## Flagellar Associated Protein 104 (FAP104), Chlamydomonas reinhardtii

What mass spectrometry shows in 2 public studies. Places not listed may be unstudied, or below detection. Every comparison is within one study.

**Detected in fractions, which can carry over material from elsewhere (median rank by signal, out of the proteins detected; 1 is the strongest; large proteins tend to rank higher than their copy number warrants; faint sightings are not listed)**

- cilia — no. 140 of 940 (1 study)

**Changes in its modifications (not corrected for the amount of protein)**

- S212 phosphorylation (CHLRE_05g245701v5): high light for 24 h vs normal light [Chlamydomonas reinhardtii cells grown photoautotrophically in TP medium (strains CC-124, CC-125 and CC-4375 IFT46::YFP)]: 2.5× lower (n=12)
- S564 phosphorylation (CHLRE_05g245701v5): high light for 24 h vs normal light [Chlamydomonas reinhardtii cells grown photoautotrophically in TP medium (strains CC-124, CC-125 and CC-4375 IFT46::YFP)]: 1.9× higher (n=12)